Title: Proteins co-purifying with Halo-tagged SAP25 lacking residues 21-40 from human HEK293T cells

SAP25 is a Sin3-associated protein of the Sin3-HDAC corepressor complex. A Halo-tagged SAP25 variant with residues 21-40 removed was transiently expressed in 293T cells and captured from whole-cell lysates. Co-purifying proteins were identified by mass spectrometry and compared with pull-downs of the Halo tag alone.

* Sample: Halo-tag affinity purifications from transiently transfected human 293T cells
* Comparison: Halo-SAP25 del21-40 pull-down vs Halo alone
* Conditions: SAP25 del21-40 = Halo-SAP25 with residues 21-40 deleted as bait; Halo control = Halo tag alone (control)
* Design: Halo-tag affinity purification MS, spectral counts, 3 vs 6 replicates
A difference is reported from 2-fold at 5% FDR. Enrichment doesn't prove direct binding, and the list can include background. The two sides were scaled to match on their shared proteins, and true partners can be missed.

Of 2215 proteins compared, 67 were enriched.

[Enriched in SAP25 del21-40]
* PYCR2 – Pyrroline-5-carboxylate reductase 2 — 420x, 3/3 agree
* DNAJA2 – DnaJ homolog subfamily A member 2 — 60x, 3/3 agree
* WDR6 – tRNA (34-2'-O)-methyltransferase regulator WDR6 — 53x, 3/3 agree
* RPL23 – Large ribosomal subunit protein uL14 — 38x, 3/3 agree
* GANAB – Neutral alpha-glucosidase AB — 31x, 3/3 agree
* RBBP4 – Histone-binding protein RBBP4 — 29x, 3/3 agree
* CAD – Multifunctional protein CAD — 27x, 3/3 agree
* MSH6 – DNA mismatch repair protein Msh6 — 25x, 3/3 agree
* ATAD3A – ATPase family AAA domain-containing protein 3A — 20x, 3/3 agree
* SF3B3 – Splicing factor 3B subunit 3 — 19x, 3/3 agree
* SAMHD1 – Deoxynucleoside triphosphate triphosphohydrolase SAMHD1 — 19x, 3/3 agree
* DNAJA1 – DnaJ homolog subfamily A member 1 — 15x, 3/3 agree
* NUP205 – Nuclear pore complex protein Nup205 — 15x, 3/3 agree
* SLC25A6 – ADP/ATP translocase 3 — 13x, 3/3 agree
* AAAS – Aladin — 11x, 3/3 agree
* ILVBL – 2-hydroxyacyl-CoA lyase 2 — 10x, 3/3 agree
* PPP2CB/PPP2CA – Serine/threonine-protein phosphatase 2A catalytic subunit beta isoform — 8.7x, 3/3 agree

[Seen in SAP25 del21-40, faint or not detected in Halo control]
* SSBP1 – Single-stranded DNA-binding protein, mitochondrial — 3/3 replicates
* PYCR1 – Pyrroline-5-carboxylate reductase 1, mitochondrial — 3/3 replicates
* TIMM8B – Mitochondrial import inner membrane translocase subunit Tim8 B — 3/3 replicates
* SIN3A – Paired amphipathic helix protein Sin3a — 3/3 replicates
* VBP1 – Prefoldin subunit 3 — 3/3 replicates
* NP_001358001.1 – ubiquitin carboxyl-terminal hydrolase 11 — 3/3 replicates
* PFDN2 – Prefoldin subunit 2 — 3/3 replicates
* PFDN5 – Prefoldin subunit 5 — 3/3 replicates
* PFDN6 – Prefoldin subunit 6 — 3/3 replicates
* TIMM8A – Mitochondrial import inner membrane translocase subunit Tim8 A — 3/3 replicates
* TIMM13 – Mitochondrial import inner membrane translocase subunit Tim13 — 3/3 replicates
* DNAJA3 – DnaJ homolog subfamily A member 3, mitochondrial — 3/3 replicates
* RBBP7 – Histone-binding protein RBBP7 — 3/3 replicates
* HDAC1 – Histone deacetylase 1 — 3/3 replicates
* SEC61A1 – Protein transport protein Sec61 subunit alpha isoform 1 — 3/3 replicates
* SUDS3 – Sin3 histone deacetylase corepressor complex component SDS3 — 3/3 replicates
* PFDN4 – Prefoldin subunit 4 — 3/3 replicates
* HDAC2 – Histone deacetylase 2 — 3/3 replicates
* PFDN1 – Prefoldin subunit 1 — 3/3 replicates
* POMGNT2 – Protein O-linked-mannose beta-1,4-N-acetylglucosaminyltransferase 2 — 3/3 replicates
* BRMS1L – Breast cancer metastasis-suppressor 1-like protein — 3/3 replicates
* TCAF1 – TRPM8 channel-associated factor 1 — 3/3 replicates
* ATAD3B – ATPase family AAA domain-containing protein 3B — 3/3 replicates
* SAP30 – Histone deacetylase complex subunit SAP30 — 3/3 replicates
* SAP25 – Histone deacetylase complex subunit SAP25 — 3/3 replicates
* LONP2 – Lon protease homolog 2, peroxisomal — 3/3 replicates
* ARID4B – AT-rich interactive domain-containing protein 4B — 3/3 replicates
* GCDH – Glutaryl-CoA dehydrogenase, mitochondrial — 3/3 replicates
* SAP130 – Histone deacetylase complex subunit SAP130 — 3/3 replicates
* SKIC8 – Superkiller complex protein 8 — 3/3 replicates
* OGT – UDP-N-acetylglucosamine--peptide N-acetylglucosaminyltransferase 110 kDa subunit — 3/3 replicates
* TBL3 – Transducin beta-like protein 3 — 3/3 replicates
* ACOT8 – Acyl-coenzyme A thioesterase 8 — 3/3 replicates
* HIGD1A – HIG1 domain family member 1A, mitochondrial — 3/3 replicates
* BRMS1 – Breast cancer metastasis-suppressor 1 — 3/3 replicates
* SIN3B – Paired amphipathic helix protein Sin3b — 3/3 replicates
* SFXN4 – Sideroflexin-4 — 3/3 replicates
* RPS6KA3 – Ribosomal protein S6 kinase alpha-3 — 3/3 replicates
* DYNC2I2 – Cytoplasmic dynein 2 intermediate chain 2 — 3/3 replicates
* NUP160 – Nuclear pore complex protein Nup160 — 3/3 replicates
* FOXK1 – Forkhead box protein K1 — 3/3 replicates
* NAMPT – Nicotinamide phosphoribosyltransferase — 3/3 replicates
* EARS2 – Nondiscriminating glutamyl-tRNA synthetase EARS2, mitochondrial — 3/3 replicates
* ING2 – Inhibitor of growth protein 2 — 3/3 replicates
* MAGED1 – Melanoma-associated antigen D1 — 3/3 replicates
* POLR2B – DNA-directed RNA polymerase II subunit RPB2 — 3/3 replicates
* XPOT – Exportin-T — 3/3 replicates
* NUP155 – Nuclear pore complex protein Nup155 — 3/3 replicates
* EMD – Emerin — 3/3 replicates
* TRMT44 – Probable tRNA (uracil-O(2)-)-methyltransferase — 3/3 replicates

SIN3A and RBBP4 are enriched, along with the prefoldin chaperone subunits PFDN2, PFDN5, PFDN6 and VBP1. The SAP25 entry may partly come from peptides of the tagged bait itself and need not reflect the endogenous protein.